**Proteins of human blood serum depleted of abundant proteins, pooled across autism and comparison cohorts (1 to 292 of 584)**

Blood serum from people with autism spectrum disorder and from comparison individuals was passed through affinity columns that remove fourteen of the most abundant serum proteins, including albumin, immunoglobulins, transferrin and apolipoprotein A-I. The aim is to reveal less abundant proteins that may serve as disease biomarkers. The remaining proteins were digested and measured by data-independent acquisition mass spectrometry, and here all individuals are pooled to show what depleted serum typically contains.

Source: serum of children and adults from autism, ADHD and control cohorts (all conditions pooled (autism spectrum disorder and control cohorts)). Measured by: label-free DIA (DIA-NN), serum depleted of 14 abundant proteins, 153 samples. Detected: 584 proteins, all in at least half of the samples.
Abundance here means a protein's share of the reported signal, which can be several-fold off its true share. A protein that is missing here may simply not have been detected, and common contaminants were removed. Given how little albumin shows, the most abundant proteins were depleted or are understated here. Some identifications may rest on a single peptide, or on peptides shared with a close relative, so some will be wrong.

1. ALB – Albumin [P02768] [9.8%]
2. HPX – Hemopexin [P02790] [6.7%]
3. APOA1 – Apolipoprotein A-I [P02647] [6.5%]
4. C3 – Complement C3 [P01024] [5.6%]
5. APOA2 – Apolipoprotein A-II [P02652] [4.5%]
6. CP – Ceruloplasmin [P00450] [3.1%]
7. GC – Vitamin D-binding protein [P02774] [3.1%]
8. SERPING1 – Plasma protease C1 inhibitor [P05155] [2.8%]
9. AHSG – Alpha-2-HS-glycoprotein [P02765] [2.7%]
10. ITIH2 – Inter-alpha-trypsin inhibitor heavy chain H2 [P19823] [2.7%]
11. AMBP – Protein AMBP [P02760] [2.2%]
12. SERPINA3 – Alpha-1-antichymotrypsin [P01011] [2%]
13. C4BPA – C4b-binding protein alpha chain [P04003] [2%]
14. CFH – Complement factor H [P08603] [1.9%]
15. APOH – Beta-2-glycoprotein 1 [P02749] [1.8%]
16. A1BG – Alpha-1B-glycoprotein [P04217] [1.8%]
17. APOB – Apolipoprotein B-100 [P04114] [1.8%]
18. KNG1 – Kininogen-1 [P01042] [1.7%]
19. VTN – Vitronectin [P04004] [1.6%]
20. CFB – Complement factor B [P00751] [1.6%]
21. APOA4 – Apolipoprotein A-IV [P06727] [1.3%]
22. PLG – Plasminogen [P00747] [1.3%]
23. C4B – Complement C4-B [P0C0L5] [1.3%]
24. ITIH1 – Inter-alpha-trypsin inhibitor heavy chain H1 [P19827] [1.2%]
25. PPBP – Platelet basic protein [P02775] [0.96%]
26. SERPINC1 – Antithrombin-III [P01008] [0.91%]
27. F2 – Prothrombin [P00734] [0.9%]
28. ITIH4 – Inter-alpha-trypsin inhibitor heavy chain H4 [Q14624] [0.83%]
29. TTR – Transthyretin [P02766] [0.82%]
30. CLU – Clusterin [P10909] [0.77%]
31. A2M – Alpha-2-macroglobulin [P01023] [0.77%]
32. APOC3 – Apolipoprotein C-III [P02656] [0.74%]
33. HRG – Histidine-rich glycoprotein [P04196] [0.72%]
34. RBP4 – Retinol-binding protein 4 [P02753] [0.66%]
35. GSN – Gelsolin [P06396] [0.6%]
36. APOE – Apolipoprotein E [P02649] [0.58%]
37. AGT – Angiotensinogen [P01019] [0.51%]
38. AZGP1 – Zinc-alpha-2-glycoprotein [P25311] [0.51%]
39. AFM – Afamin [P43652] [0.47%]
40. SERPINA1 – Alpha-1-antitrypsin [P01009] [0.47%]
41. C9 – Complement component C9 [P02748] [0.45%]
42. IGHG1 – Immunoglobulin heavy constant gamma 1 [P01857] [0.44%]
43. C1S – Complement C1s subcomponent [P09871] [0.43%]
44. SERPINA6 – Corticosteroid-binding globulin [P08185] [0.4%]
45. APOC2 – Apolipoprotein C-II [P02655] [0.39%]
46. PON1 – Serum paraoxonase/arylesterase 1 [P27169] [0.38%]
47. SERPINF2 – Alpha-2-antiplasmin [P08697] [0.35%]
48. LUM – Lumican [P51884] [0.33%]
49. IGHM – Immunoglobulin heavy constant mu [P01871] [0.33%]
50. C5 – Complement C5 [P01031] [0.32%]
51. SERPIND1 – Heparin cofactor 2 [P05546] [0.3%]
52. FN1 – Fibronectin [P02751] [0.3%]
53. PGLYRP2 – N-acetylmuramoyl-L-alanine amidase [Q96PD5] [0.28%]
54. PROS1 – Vitamin K-dependent protein S [P07225] [0.27%]
55. C4A – Complement C4-A [P0C0L4] [0.27%]
56. LRG1 – Leucine-rich alpha-2-glycoprotein [P02750] [0.25%]
57. APOM – Apolipoprotein M [O95445] [0.25%]
58. IGHA1 – Immunoglobulin heavy constant alpha 1 [P01876] [0.23%]
59. TF – Serotransferrin [P02787] [0.23%]
60. CPN2 – Carboxypeptidase N subunit 2 [P22792] [0.23%]
61. CFI – Complement factor I [P05156] [0.23%]
62. C1R – Complement C1r subcomponent [P00736] [0.22%]
63. F12 – Coagulation factor XII [P00748] [0.22%]
64. C8A – Complement component C8 alpha chain [P07357] [0.21%]
65. APOD – Apolipoprotein D [P05090] [0.21%]
66. KLKB1 – Plasma kallikrein [P03952] [0.21%]
67. FCN3 – Ficolin-3 [O75636] [0.21%]
68. C7 – Complement component C7 [P10643] [0.21%]
69. ITIH3 – Inter-alpha-trypsin inhibitor heavy chain H3 [Q06033] [0.21%]
70. PPIA – Peptidyl-prolyl cis-trans isomerase A [P62937] [0.2%]
71. TTN – Titin [Q8WZ42] [0.19%]
72. HP – Haptoglobin [P00738] [0.19%]
73. IGFALS – Insulin-like growth factor-binding protein complex acid labile subunit [P35858] [0.19%]
74. ORM1 – Alpha-1-acid glycoprotein 1 [P02763] [0.19%]
75. C1QC – Complement C1q subcomponent subunit C [P02747] [0.18%]
76. IGKC – Immunoglobulin kappa constant [P01834] [0.17%]
77. C8G – Complement component C8 gamma chain [P07360] [0.17%]
78. C2 – Complement C2 [P06681] [0.16%]
79. ORM2 – Alpha-1-acid glycoprotein 2 [P19652] [0.16%]
80. ATRN – Attractin [O75882] [0.16%]
81. SERPINF1 – Pigment epithelium-derived factor [P36955] [0.16%]
82. IGHG2 – Immunoglobulin heavy constant gamma 2 [P01859] [0.15%]
83. C4BPB – C4b-binding protein beta chain [P20851] [0.14%]
84. C6 – Complement component C6 [P13671] [0.14%]
85. SAA4 – Serum amyloid A-4 protein [P35542] [0.14%]
86. SERPINA7 – Thyroxine-binding globulin [P05543] [0.13%, detected in 152 of 153]
87. CLEC3B – Tetranectin [P05452] [0.13%]
88. SERPINA4 – Kallistatin [P29622] [0.13%]
89. PF4 – Platelet factor 4 [P02776] [0.12%]
90. CFHR1 – Complement factor H-related protein 1 [Q03591] [0.12%]
91. HBB – Hemoglobin subunit beta [P68871] [0.11%]
92. GPX3 – Glutathione peroxidase 3 [P22352] [0.11%]
93. APOC1 – Apolipoprotein C-I [P02654] [0.11%]
94. APCS – Serum amyloid P-component [P02743] [0.11%]
95. F10 – Coagulation factor X [P00742] [0.099%]
96. THBS1 – Thrombospondin-1 [P07996] [0.096%]
97. C1QA – Complement C1q subcomponent subunit A [P02745] [0.094%]
98. SHBG – Sex hormone-binding globulin [P04278] [0.094%]
99. HABP2 – Factor VII-activating protease [Q14520] [0.093%]
100. C8B – Complement component C8 beta chain [P07358] [0.093%]
101. CPN1 – Carboxypeptidase N catalytic chain [P15169] [0.088%]
102. URB1 – Nucleolar pre-ribosomal-associated protein 1 [O60287] [0.085%, detected in 149 of 153]
103. LPA – Apolipoprotein(a) [P08519] [0.08%]
104. C1QB – Complement C1q subcomponent subunit B [P02746] [0.08%]
105. BCHE – Cholinesterase [P06276] [0.08%]
106. BTD – Biotinidase [P43251] [0.075%]
107. APOL1 – Apolipoprotein L1 [O14791] [0.074%]
108. SELP – P-selectin [P16109] [0.071%]
109. FGA – Fibrinogen alpha chain [P02671] [0.07%]
110. LGALS3BP – Galectin-3-binding protein [Q08380] [0.069%]
111. AFP – Alpha-fetoprotein [P02771] [0.068%, detected in 151 of 153]
112. FBLN1 – Fibulin-1 [P23142] [0.064%]
113. MASP1 – Mannan-binding lectin serine protease 1 [P48740] [0.062%]
114. CPB2 – Carboxypeptidase B2 [Q96IY4] [0.061%]
115. ACTB – Actin, cytoplasmic 1 [P60709] [0.059%]
116. RPS4X – Small ribosomal subunit protein eS4, X isoform [P62701] [0.058%, detected in 125 of 153]
117. FETUB – Fetuin-B [Q9UGM5] [0.057%]
118. GP1BA – Platelet glycoprotein Ib alpha chain [P07359] [0.055%]
119. CFP – Properdin [P27918] [0.055%]
120. IGFBP3 – Insulin-like growth factor-binding protein 3 [P17936] [0.055%]
121. IGHV3-74 – Immunoglobulin heavy variable 3-74 [A0A0B4J1X5] [0.054%]
122. IGF2 – Insulin-like growth factor 2 [P01344] [0.053%, detected in 152 of 153]
123. HBA1 – Hemoglobin subunit alpha [P69905] [0.052%]
124. KRT18 – Keratin, type I cytoskeletal 18 [P05783] [0.051%, detected in 143 of 153]
125. MBL2 – Mannose-binding protein C [P11226] [0.051%]
126. SELENOP – Selenoprotein P [P49908] [0.05%]
127. IGHV3-7 – Immunoglobulin heavy variable 3-7 [P01780] [0.048%]
128. C1RL – Complement C1r subcomponent-like protein [Q9NZP8] [0.048%]
129. APOF – Apolipoprotein F [Q13790] [0.047%]
130. ECM1 – Extracellular matrix protein 1 [Q16610] [0.047%]
131. F13B – Coagulation factor XIII B chain [P05160] [0.044%]
132. IGKV3-20 – Immunoglobulin kappa variable 3-20 [P01619] [0.044%, detected in 149 of 153]
133. LCAT – Phosphatidylcholine-sterol acyltransferase [P04180] [0.043%]
134. MASP2 – Mannan-binding lectin serine protease 2 [O00187] [0.043%]
135. SELL – L-selectin [P14151] [0.042%]
136. MST1 – Hepatocyte growth factor-like protein [P26927] [0.042%]
137. HGFAC – Hepatocyte growth factor activator serine protease [Q04756] [0.041%]
138. CD5L – CD5 antigen-like [O43866] [0.04%]
139. IGLC2 – Immunoglobulin lambda constant 2 [P0DOY2] [0.04%]
140. APOC4 – Apolipoprotein C-IV [P55056] [0.039%]
141. LYZ – Lysozyme C [P61626] [0.038%]
142. TFRC – Transferrin receptor protein 1 [P02786] [0.037%]
143. LBP – Lipopolysaccharide-binding protein [P18428] [0.037%]
144. CFD – Complement factor D [P00746] [0.036%]
145. VWF – von Willebrand factor [P04275] [0.036%]
146. HCFC2 – Host cell factor 2 [Q9Y5Z7] [0.036%]
147. CFHR2 – Complement factor H-related protein 2 [P36980] [0.035%]
148. F9 – Coagulation factor IX [P00740] [0.034%]
149. SPARC – SPARC [P09486] [0.033%]
150. IGKV4-1 – Immunoglobulin kappa variable 4-1 [P06312] [0.033%]
151. F11 – Coagulation factor XI [P03951] [0.033%]
152. GPLD1 – Phosphatidylinositol-glycan-specific phospholipase D [P80108] [0.033%]
153. F5 – Coagulation factor V [P12259] [0.033%]
154. DYNC2I2 – Cytoplasmic dynein 2 intermediate chain 2 [Q96EX3] [0.032%, detected in 151 of 153]
155. IGKV3-15 – Immunoglobulin kappa variable 3-15 [P01624] [0.03%, detected in 151 of 153]
156. TNXB – Tenascin-X [P22105] [0.03%]
157. LAMC2 – Laminin subunit gamma-2 [Q13753] [0.03%]
158. JCHAIN – Immunoglobulin J chain [P01591] [0.028%]
159. IGHV3-72 – Immunoglobulin heavy variable 3-72 [A0A0B4J1Y9] [0.028%, detected in 148 of 153]
160. COL1A1 – Collagen alpha-1(I) chain [P02452] [0.028%]
161. B2M – Beta-2-microglobulin [P61769] [0.027%]
162. IGKV2-40 – Immunoglobulin kappa variable 2-40 [A0A087WW87] [0.027%, detected in 150 of 153]
163. IGKV3-11 – Immunoglobulin kappa variable 3-11 [P04433] [0.027%, detected in 150 of 153]
164. CD44 – CD44 antigen [P16070] [0.027%]
165. CNDP1 – Beta-Ala-His dipeptidase [Q96KN2] [0.026%, detected in 152 of 153]
166. COMP – Cartilage oligomeric matrix protein [P49747] [0.026%]
167. CST3 – Cystatin-C [P01034] [0.025%]
168. DEFA3 – Neutrophil defensin 3 [P59666] [0.025%, detected in 152 of 153]
169. SPP2 – Secreted phosphoprotein 24 [Q13103] [0.024%]
170. IGHA2 – Immunoglobulin heavy constant alpha 2 [P01877] [0.024%, detected in 152 of 153]
171. SERPINA5 – Plasma serine protease inhibitor [P05154] [0.024%]
172. LYVE1 – Lymphatic vessel endothelial hyaluronic acid receptor 1 [Q9Y5Y7] [0.023%]
173. CD14 – Monocyte differentiation antigen CD14 [P08571] [0.023%]
174. LCP1 – Plastin-2 [P13796] [0.023%]
175. SERPINA10 – Protein Z-dependent protease inhibitor [Q9UK55] [0.022%]
176. VASN – Vasorin [Q6EMK4] [0.022%]
177. NNT – NAD(P) transhydrogenase, mitochondrial [Q13423] [0.021%, detected in 149 of 153]
178. CA1 – Carbonic anhydrase 1 [P00915] [0.021%]
179. PROZ – Vitamin K-dependent protein Z [P22891] [0.02%]
180. PROC – Vitamin K-dependent protein C [P04070] [0.019%]
181. PFN1 – Profilin-1 [P07737] [0.019%]
182. ADIPOQ – Adiponectin [Q15848] [0.019%]
183. PLTP – Phospholipid transfer protein [P55058] [0.018%]
184. CDH5 – Cadherin-5 [P33151] [0.018%]
185. PEBP1 – Phosphatidylethanolamine-binding protein 1 [P30086] [0.018%, detected in 124 of 153]
186. CRTAC1 – Cartilage acidic protein 1 [Q9NQ79] [0.017%]
187. QSOX1 – Sulfhydryl oxidase 1 [O00391] [0.016%]
188. TGFBI – Transforming growth factor-beta-induced protein ig-h3 [Q15582] [0.016%]
189. F7 – Coagulation factor VII [P08709] [0.015%]
190. CSF1R – Macrophage colony-stimulating factor 1 receptor [P07333] [0.014%]
191. CFHR3 – Complement factor H-related protein 3 [Q02985] [0.014%, detected in 152 of 153]
192. PRDX1 – Peroxiredoxin-1 [Q06830] [0.014%, detected in 152 of 153]
193. CHL1 – Neural cell adhesion molecule L1-like protein [O00533] [0.014%]
194. FAM3C – Protein FAM3C [Q92520] [0.014%, detected in 142 of 153]
195. IGHV1-46 – Immunoglobulin heavy variable 1-46 [P01743] [0.013%, detected in 147 of 153]
196. IGHV3-30 – Immunoglobulin heavy variable 3-30 [P01768] [0.013%, detected in 152 of 153]
197. GP5 – Platelet glycoprotein V [P40197] [0.013%]
198. TAGLN2 – Transgelin-2 [P37802] [0.013%, detected in 144 of 153]
199. FCGBP – IgGFc-binding protein [Q9Y6R7] [0.013%]
200. EFEMP1 – EGF-containing fibulin-like extracellular matrix protein 1 [Q12805] [0.013%]
201. PRG4 – Proteoglycan 4 [Q92954] [0.012%]
202. GGH – Gamma-glutamyl hydrolase [Q92820] [0.012%]
203. FCGR3A – Low affinity immunoglobulin gamma Fc region receptor III-A [P08637] [0.012%]
204. JUP – Junction plakoglobin [P14923] [0.011%, detected in 126 of 153]
205. IGLL5 – Immunoglobulin lambda-like polypeptide 5 [B9A064] [0.011%, detected in 121 of 153]
206. KRT8 – Keratin, type II cytoskeletal 8 [P05787] [0.011%, detected in 148 of 153]
207. CFHR4 – Complement factor H-related protein 4 [Q92496] [0.011%, detected in 150 of 153]
208. F13A1 – Coagulation factor XIII A chain [P00488] [0.011%]
209. FLNA – Filamin-A [P21333] [0.011%, detected in 152 of 153]
210. CRISP3 – Cysteine-rich secretory protein 3 [P54108] [0.01%, detected in 152 of 153]
211. PCYOX1 – Prenylcysteine oxidase 1 [Q9UHG3] [0.01%]
212. PDLIM1 – PDZ and LIM domain protein 1 [O00151] [0.01%, detected in 135 of 153]
213. ADH1A – Alcohol dehydrogenase 1A [P07327] [0.01%, detected in 104 of 153]
214. IGHV4-34 – Immunoglobulin heavy variable 4-34 [P06331] [0.0098%, detected in 137 of 153]
215. IGHV3-64 – Immunoglobulin heavy variable 3-64 [A0A075B6Q5] [0.0098%, detected in 139 of 153]
216. TREML1 – Trem-like transcript 1 protein [Q86YW5] [0.0091%]
217. HPR – Haptoglobin-related protein [P00739] [0.0091%, detected in 148 of 153]
218. KRT19 – Keratin, type I cytoskeletal 19 [P08727] [0.0091%, detected in 132 of 153]
219. IGLV1-47 – Immunoglobulin lambda variable 1-47 [P01700] [0.0091%]
220. IGHV1-18 – Immunoglobulin heavy variable 1-18 [A0A0C4DH31] [0.009%, detected in 146 of 153]
221. FCN2 – Ficolin-2 [Q15485] [0.0089%]
222. MMRN1 – Multimerin-1 [Q13201] [0.0088%]
223. FGB – Fibrinogen beta chain [P02675] [0.0088%, detected in 148 of 153]
224. TNC – Tenascin [P24821] [0.0088%]
225. NCAM1 – Neural cell adhesion molecule 1 [P13591] [0.0087%]
226. SAA1 – Serum amyloid A-1 protein [P0DJI8] [0.0086%, detected in 144 of 153]
227. BST1 – ADP-ribosyl cyclase/cyclic ADP-ribose hydrolase 2 [Q10588] [0.0086%, detected in 151 of 153]
228. PEPD – Xaa-Pro dipeptidase [P12955] [0.0085%]
229. SAMD9L – Sterile alpha motif domain-containing protein 9-like [Q8IVG5] [0.0084%, detected in 124 of 153]
230. NUP188 – Nucleoporin NUP188 [Q5SRE5] [0.0084%, detected in 138 of 153]
231. ENPP2 – Autotaxin [Q13822] [0.0084%]
232. POSTN – Periostin [Q15063] [0.0079%]
233. MMP9 – Matrix metalloproteinase-9 [P14780] [0.0079%]
234. LAMP1 – Lysosome-associated membrane glycoprotein 1 [P11279] [0.0078%]
235. PROCR – Endothelial protein C receptor [Q9UNN8] [0.0077%]
236. LDHB – L-lactate dehydrogenase B chain [P07195] [0.0076%]
237. LDHA – L-lactate dehydrogenase A chain [P00338] [0.0076%]
238. SRGN – Serglycin [P10124] [0.0075%, detected in 131 of 153]
239. PI16 – Peptidase inhibitor 16 [Q6UXB8] [0.0074%]
240. HSPA5 – Endoplasmic reticulum chaperone BiP [P11021] [0.0074%]
241. PRDX2 – Peroxiredoxin-2 [P32119] [0.0074%]
242. IGKV2-30 – Immunoglobulin kappa variable 2-30 [P06310] [0.0074%, detected in 146 of 153]
243. MSN – Moesin [P26038] [0.0073%]
244. PZP – Pregnancy zone protein [P20742] [0.0073%, detected in 144 of 153]
245. CPQ – Carboxypeptidase Q [Q9Y646] [0.0073%, detected in 125 of 153]
246. IGHV6-1 – Immunoglobulin heavy variable 6-1 [A0A0B4J1U7] [0.0072%, detected in 147 of 153]
247. ANPEP – Aminopeptidase N [P15144] [0.0069%]
248. PTPRJ – Receptor-type tyrosine-protein phosphatase eta [Q12913] [0.0069%]
249. CACNA2D1 – Voltage-dependent calcium channel subunit alpha-2/delta-1 [P54289] [0.0068%]
250. CFHR5 – Complement factor H-related protein 5 [Q9BXR6] [0.0068%]
251. PVR – Poliovirus receptor [P15151] [0.0068%]
252. IGHG4 – Immunoglobulin heavy constant gamma 4 [P01861] [0.0068%, detected in 134 of 153]
253. TIMP1 – Metalloproteinase inhibitor 1 [P01033] [0.0066%]
254. ICAM1 – Intercellular adhesion molecule 1 [P05362] [0.0065%]
255. TPM1 – Tropomyosin alpha-1 chain [P09493] [0.0065%, detected in 135 of 153]
256. AOC3 – Amine oxidase [copper-containing] 3 [Q16853] [0.0065%, detected in 151 of 153]
257. IGLV1-40 – Immunoglobulin lambda variable 1-40 [P01703] [0.0065%, detected in 128 of 153]
258. MMP2 – 72 kDa type IV collagenase [P08253] [0.0065%]
259. MCAM – Cell surface glycoprotein MUC18 [P43121] [0.0064%]
260. HSPA8 – Heat shock cognate 71 kDa protein [P11142] [0.0064%]
261. CDH13 – Cadherin-13 [P55290] [0.0062%]
262. CETP – Cholesteryl ester transfer protein [P11597] [0.0062%, detected in 150 of 153]
263. ACAN – Aggrecan core protein [P16112] [0.0061%]
264. CTSD – Cathepsin D [P07339] [0.0061%, detected in 148 of 153]
265. IGF1 – Insulin-like growth factor 1 [P05019] [0.0061%, detected in 151 of 153]
266. CD163 – Scavenger receptor cysteine-rich type 1 protein M130 [Q86VB7] [0.0061%]
267. TLN1 – Talin-1 [Q9Y490] [0.006%]
268. IL1RAP – Interleukin-1 receptor accessory protein [Q9NPH3] [0.0059%]
269. PTPRG – Receptor-type tyrosine-protein phosphatase gamma [P23470] [0.0059%]
270. SOD3 – Extracellular superoxide dismutase [Cu-Zn] [P08294] [0.0059%]
271. CA2 – Carbonic anhydrase 2 [P00918] [0.0058%, detected in 151 of 153]
272. TPM3 – Tropomyosin alpha-3 chain [P06753] [0.0058%, detected in 102 of 153]
273. CAT – Catalase [P04040] [0.0058%]
274. HSPG2 – Basement membrane-specific heparan sulfate proteoglycan core protein [P98160] [0.0058%]
275. HLA-A – HLA class I histocompatibility antigen, A alpha chain [P04439] [0.0058%, detected in 135 of 153]
276. CTBS – Di-N-acetylchitobiase [Q01459] [0.0058%, detected in 152 of 153]
277. VCL – Vinculin [P18206] [0.0057%]
278. COL6A3 – Collagen alpha-3(VI) chain [P12111] [0.0056%]
279. NPM1 – Nucleophosmin [P06748] [0.0055%, detected in 136 of 153]
280. MMRN2 – Multimerin-2 [Q9H8L6] [0.0053%, detected in 145 of 153]
281. VCAM1 – Vascular cell adhesion protein 1 [P19320] [0.0053%]
282. PRG2 – Bone marrow proteoglycan [P13727] [0.0053%]
283. ABI3BP – Target of Nesh-SH3 [Q7Z7G0] [0.0053%, detected in 152 of 153]
284. NRP1 – Neuropilin-1 [O14786] [0.0053%]
285. MPO – Myeloperoxidase [P05164] [0.0053%, detected in 152 of 153]
286. ICAM2 – Intercellular adhesion molecule 2 [P13598] [0.0052%, detected in 141 of 153]
287. TXN – Thioredoxin [P10599] [0.0051%, detected in 146 of 153]
288. IGHV3-49 – Immunoglobulin heavy variable 3-49 [A0A0A0MS15] [0.005%, detected in 141 of 153]
289. IGHV3-15 – Immunoglobulin heavy variable 3-15 [A0A0B4J1V0] [0.005%, detected in 143 of 153]
290. ALDOA – Fructose-bisphosphate aldolase A [P04075] [0.005%]
291. FSD1 – Fibronectin type III and SPRY domain-containing protein 1 [Q9BTV5] [0.005%, detected in 120 of 153]
292. COLEC11 – Collectin-11 [Q9BWP8] [0.005%, detected in 152 of 153]

Values are each protein's share of the total measured intensity in the depleted serum, not absolute concentrations. Albumin and apolipoprotein A-I still rank near the top even though both were targeted by the depletion columns, because removal is never complete and these proteins start out at very high concentrations. Much of the rest of the list consists of liver-secreted plasma proteins: complement components, protease inhibitors of the serpin and inter-alpha-trypsin inhibitor families, and lipoprotein apolipoproteins. Hemoglobin alpha ranks well below these, which suggests red-cell lysis contributes little.